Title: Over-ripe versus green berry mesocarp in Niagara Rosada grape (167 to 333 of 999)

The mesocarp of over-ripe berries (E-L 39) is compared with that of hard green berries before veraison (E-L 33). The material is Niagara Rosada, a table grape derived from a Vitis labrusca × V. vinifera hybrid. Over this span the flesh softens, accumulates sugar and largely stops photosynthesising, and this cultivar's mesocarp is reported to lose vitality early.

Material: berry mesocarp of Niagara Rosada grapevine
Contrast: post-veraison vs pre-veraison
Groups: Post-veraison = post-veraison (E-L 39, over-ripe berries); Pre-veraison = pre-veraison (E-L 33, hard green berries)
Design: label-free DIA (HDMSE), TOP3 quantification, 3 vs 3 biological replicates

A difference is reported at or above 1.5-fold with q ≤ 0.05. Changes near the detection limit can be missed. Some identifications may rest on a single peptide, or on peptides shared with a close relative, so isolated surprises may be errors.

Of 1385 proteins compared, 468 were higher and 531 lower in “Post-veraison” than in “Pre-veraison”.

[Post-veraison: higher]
gene_name	name	factor
VIT_08s0040g01190	3-oxoacyl-[acyl-carrier-protein] reductase FabG	11-fold
VIT_01s0010g02460	Glyceraldehyde-3-phosphate dehydrogenase	10-fold
VIT_05s0062g00220	Protein TIC 22-like, chloroplastic	10-fold
VIT_17s0000g02900	ATP synthase subunit beta	9.8-fold
VIT_05s0020g02770	DUF3700 domain-containing protein	9.5-fold
VIT_14s0219g00150	Succinate dehydrogenase [ubiquinone] iron-sulfur subunit, mitochondrial	9.2-fold
VIT_12s0059g01310	Small ubiquitin-related modifier	9-fold
VIT_14s0060g00360	Aminotran_5 domain-containing protein	8.8-fold
VIT_11s0118g00420	Heparanase-like protein 3	8.6-fold
VIT_18s0089g00410	Sucrose-phosphate synthase	8.4-fold
VIT_08s0056g00620	V-type proton ATPase subunit E	8.4-fold
VIT_18s0001g01130	Expansin	8.4-fold
VIT_00s0323g00060	PMEI domain-containing protein	8.3-fold
VIT_06s0009g02230	Cysteine proteinase inhibitor	8.3-fold
VIT_00s1995g00010	Phosphoenolpyruvate carboxykinase (ATP)	8-fold
VIT_18s0122g01440	Acyl-activating enzyme 1, peroxisomal	7.7-fold
VIT_12s0142g00180	Peroxisomal and mitochondrial division factor 2	7.7-fold
VIT_04s0210g00050	Str_synth domain-containing protein	7.4-fold
VIT_09s0002g05250	Aminotran_1_2 domain-containing protein	7.4-fold
VIT_11s0118g00590	Transmembrane protein	7.2-fold
VIT_11s0118g00390	Fe2OG dioxygenase domain-containing protein	7-fold
VIT_02s0025g04340	Thaumatin-like protein	6.9-fold
VIT_02s0025g03590	Glutathione peroxidase	6.7-fold
VIT_19s0014g02880	Cellulase domain-containing protein	6.7-fold
VIT_18s0001g09990	Uncharacterized protein	6.5-fold
VIT_04s0023g00600	Isopentenyl-diphosphate Delta-isomerase	6.5-fold
VIT_18s0001g12390	Glucan endo-1,3-beta-D-glucosidase	6.4-fold
VIT_03s0063g01150	Fe2OG dioxygenase domain-containing protein	6.3-fold
VIT_01s0010g01840	GRAM domain-containing protein	6.2-fold
VIT_04s0023g01320	NAD(P)H dehydrogenase (quinone)	6.1-fold
VIT_09s0054g00690	Legumain prodomain domain-containing protein	6.1-fold
VIT_14s0171g00440	Glyceraldehyde-3-phosphate dehydrogenase	6.1-fold
VIT_16s0022g01770	Phosphopyruvate hydratase	6-fold
PIP2	Aquaporin PIP23	6-fold
VIT_01s0011g05230	C2 domain-containing protein	5.9-fold
VIT_09s0070g00310	Glucan endo-1,3-beta-D-glucosidase	5.9-fold
VIT_09s0002g05950	Cytochrome c domain-containing protein	5.9-fold
VIT_05s0020g02310	Pyruvate, phosphate dikinase	5.8-fold
VIT_08s0058g00570	Macrophage migration inhibitory factor-like	5.8-fold
VIT_10s0003g01360	Oryzain alpha chain	5.8-fold
VIT_08s0007g07560	Glucan endo-1,3-beta-D-glucosidase	5.7-fold
VIT_03s0038g04750	Usp domain-containing protein	5.7-fold
VIT_13s0019g00550	ADF-H domain-containing protein	5.7-fold
VIT_16s0022g01690	PHB domain-containing protein	5.7-fold
VIT_12s0035g01210	Cytochrome c domain-containing protein	5.6-fold
VIT_17s0000g01950	Dihydropyrimidine dehydrogenase (NADP(+))	5.6-fold
VIT_14s0006g02240	2-hydroxyacyl-CoA lyase	5.5-fold
VIT_01s0011g01160	Haloacid dehalogenase-like hydrolase domain-containing protein 3	5.5-fold
VIT_13s0067g02640	Alpha-galactosidase	5.4-fold
VIT_06s0004g04390	UDP-glucuronate decarboxylase	5.4-fold
VIT_00s0531g00050	Acetyl-CoA acetyltransferase, cytosolic 2	5.3-fold
VIT_09s0002g08480	PKS_ER domain-containing protein	5.3-fold
VIT_04s0023g00730	Peptidase A1 domain-containing protein	5.2-fold
VIT_18s0001g05810	Mitochondrial cytochrome c	5.1-fold
CxxS1	Thioredoxin h-type	5.1-fold
VIT_07s0005g00750	Sucrose synthase	5-fold

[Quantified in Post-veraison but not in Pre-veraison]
gene	protein	replicates_detected
VIT_10s0003g04990	Protein kinase domain-containing protein	3/3
VIT_08s0007g07750	endo-polygalacturonase	3/3
VIT_17s0000g06360	Expansin	3/3
VIT_08s0007g07600	Pyruvate kinase	3/3
VIT_07s0104g00610	Glutamine synthetase	3/3
VIT_01s0011g05120	Bet_v_1 domain-containing protein	3/3
VIT_16s0039g02720	Glutamate dehydrogenase	3/3
VIT_00s0615g00030	PKS_ER domain-containing protein	3/3

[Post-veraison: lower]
gene	protein	factor
VIT_18s0001g11140	Peptidase_S9 domain-containing protein	11-fold
VIT_05s0020g04510	Epimerase domain-containing protein	10-fold
VIT_16s0050g00390	Oxalate--CoA ligase	10-fold
VIT_11s0065g00360	Biotin carboxylase	10-fold
VIT_14s0066g01110	50S ribosomal protein L12, chloroplastic	10-fold
VIT_06s0004g02900	4-hydroxy-3-methylbut-2-en-1-yl diphosphate synthase (ferredoxin), chloroplastic	9.7-fold
VIT_01s0026g00570	Bet_v_1 domain-containing protein	9.7-fold
VIT_11s0149g00030	Transmembrane 9 superfamily member	9.4-fold
VIT_18s0001g11710	33 kDa subunit of oxygen evolving system of photosystem II	9.4-fold
METK2	S-adenosylmethionine synthase 2	9.1-fold
VIT_16s0022g02320	Phosphoglucomutase (alpha-D-glucose-1,6-bisphosphate-dependent)	8.9-fold
VIT_08s0040g02710	UDP-glucuronate decarboxylase	8.7-fold
VIT_05s0124g00400	Pyruvate carboxyltransferase domain-containing protein	8.7-fold
VIT_14s0006g02720	Plastid hexose transporter	8.6-fold
VIT_08s0040g01760	31 kDa ribonucleoprotein, chloroplastic	8.4-fold
VIT_17s0000g00340	ATP-dependent Clp protease ATP-binding subunit ClpA-like CD4B, chloroplastic	8.3-fold
VIT_12s0057g00670	HATPase_c domain-containing protein	8.2-fold
VIT_13s0067g03820	Chalcone-flavonone isomerase family protein	8.2-fold
VIT_14s0083g01100	UDP-arabinopyranose mutase	8.2-fold
VIT_05s0094g00780	Cysteine synthase	8.2-fold
VIT_15s0048g00350	3-phosphoshikimate 1-carboxyvinyltransferase	8.1-fold
VIT_01s0010g00680	HATPase_c domain-containing protein	8.1-fold
VIT_03s0017g02330	Coproporphyrinogen oxidase	8.1-fold
VIT_08s0040g01140	Carboxypeptidase	8.1-fold
VIT_17s0000g07640	NTP_transferase domain-containing protein	8-fold
VIT_05s0077g02140	Uncharacterized protein	8-fold
VIT_05s0051g00830	Dihydroxy-acid dehydratase	7.9-fold
VIT_00s0373g00010	Tubulin alpha chain	7.4-fold
VIT_06s0004g06390	Glycosyltransferase	7.4-fold
VIT_07s0005g02230	S-adenosylmethionine synthase	7.4-fold
VIT_14s0083g00110	Allene-oxide cyclase	7.3-fold
VIT_08s0058g01360	EGF_CA domain-containing protein	7.2-fold
VIT_05s0020g02480	Glutamine synthetase	7.2-fold
VIT_17s0000g09680	RRM domain-containing protein	7.1-fold
VIT_06s0004g05150	Omp85 domain-containing protein	7.1-fold
VIT_14s0068g00720	Ribonuclease	7.1-fold
VIT_14s0066g01550	Aldedh domain-containing protein	7.1-fold
VIT_18s0001g03430	Fe2OG dioxygenase domain-containing protein	7-fold
VIT_18s0001g12800	Epimerase domain-containing protein	6.9-fold
VIT_06s0061g00270	RuBisCO large subunit-binding protein subunit alpha, chloroplastic	6.9-fold
VIT_06s0004g07380	[Acyl-carrier-protein] S-malonyltransferase	6.9-fold
VIT_11s0016g02170	CAF1C_H4-bd domain-containing protein	6.8-fold
VIT_04s0008g03050	AA_kinase domain-containing protein	6.8-fold
VIT_06s0061g00750	Superoxide dismutase	6.8-fold
VIT_08s0007g03390	Cell division protein FtsZ-like 2-1, chloroplastic	6.7-fold
VIT_07s0031g00920	Inositol-3-phosphate synthase	6.7-fold
VIT_08s0007g07400	Glutamate dehydrogenase	6.6-fold
VIT_18s0001g13230	Beta-galactosidase	6.5-fold
VIT_19s0090g01320	Cell division protein FtsZ-like 1, chloroplastic	6.5-fold
rbcL	Ribulose bisphosphate carboxylase large chain	6.5-fold
VIT_08s0032g00890	Fn3_like domain-containing protein	6.5-fold
VIT_09s0002g05730	Hydrolase_4 domain-containing protein	6.4-fold
psbB	Photosystem II CP47 reaction center protein	6.2-fold
VIT_12s0028g01800	60S ribosomal protein L11	6.2-fold
VIT_10s0003g02890	Chlorophyll a-b binding protein, chloroplastic	6.2-fold
VIT_18s0001g00290	4-coumarate--CoA ligase-like 5	6.1-fold
VIT_03s0088g01040	Aminotran_1_2 domain-containing protein	6-fold

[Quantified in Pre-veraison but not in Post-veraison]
gene_name	protein_name	replicates_detected
VIT_01s0026g00990	Pyruvate dehydrogenase E1 component subunit alpha	3/3
VIT_08s0007g07070	RNA helicase	3/3
VIT_19s0090g01000	Uncharacterized protein	3/3
VIT_09s0018g02110	O-fucosyltransferase family protein	3/3
VIT_13s0019g03350	Sedoheptulose-1,7-bisphosphatase, chloroplastic	3/3
VIT_16s0050g02180	Pyruvate kinase	3/3
VIT_00s0267g00020	Dynamin-type G domain-containing protein	3/3
VIT_19s0015g00920	Heterogeneous nuclear ribonucleoprotein 27C	3/3
VIT_06s0061g00620	Salutaridine reductase	3/3
VIT_18s0072g01000	Dihydrolipoamide acetyltransferase component of pyruvate dehydrogenase complex	3/3
VIT_01s0146g00070	Ketoreductase domain-containing protein	3/3
VIT_14s0108g01200	V-SNARE domain-containing protein	3/3
VIT_08s0040g00390	Magnesium-protoporphyrin IX monomethyl ester (oxidative) cyclase	3/3
VIT_17s0000g06960	UDP-glucose 6-dehydrogenase	3/3
VIT_08s0040g01710	Phenylalanine ammonia-lyase	3/3
VIT_07s0005g01650	Nodal modulator 1	3/3
VIT_03s0091g00040	Glycosyltransferase	3/3
VIT_03s0088g01190	Malate dehydrogenase	3/3
VIT_13s0067g02450	Uroporphyrinogen decarboxylase	3/3
accD	Acetyl-coenzyme A carboxylase carboxyl transferase subunit beta, chloroplastic	3/3
VIT_18s0041g01230	Stromal 70 kDa heat shock-related protein, chloroplastic	3/3
VIT_08s0007g01670	60S ribosomal protein L35a-1	3/3
VIT_09s0002g00320	Pectinesterase	3/3
VIT_17s0000g01840	3-oxoacyl-[acyl-carrier-protein] reductase	3/3
VIT_07s0005g02540	Protoporphyrinogen oxidase	3/3
VIT_17s0000g06050	Methyltransferase	3/3
VIT_05s0094g01130	PKS_ER domain-containing protein	3/3
VIT_07s0005g01670	Uncharacterized protein	3/3
VIT_11s0016g05770	Galactinol--sucrose galactosyltransferase	3/3
VIT_01s0011g03090	Allene-oxide cyclase	3/3
VIT_16s0039g01130	Phenylalanine ammonia-lyase	3/3
VIT_05s0094g00740	Acyl-[acyl-carrier-protein] desaturase	3/3
VIT_13s0064g01300	Ras-related protein RGP1	3/3
VIT_14s0066g02400	NTP_transferase domain-containing protein	3/3
VIT_10s0071g00850	DUF6817 domain-containing protein	3/3
VIT_05s0094g00150	Membrane-associated 30 kDa protein, chloroplastic	3/3
VIT_18s0001g02490	Polyadenylate-binding protein	3/3
VIT_13s0019g02050	ATPase_AAA_core domain-containing protein	3/3
VIT_17s0000g01290	UDP-arabinopyranose mutase	3/3
VIT_14s0066g01080	ADP-ribosylation factor	3/3
VIT_18s0001g08530	Uncharacterized protein	3/3
VIT_11s0016g00230	AAA domain-containing protein	3/3
VIT_09s0002g02260	Plasma membrane ATPase	3/3
VIT_05s0062g00950	Aldo_ket_red domain-containing protein	3/3
VIT_01s0127g00520	protein-disulfide reductase	3/3
VIT_15s0048g02390	Inorganic diphosphatase	3/3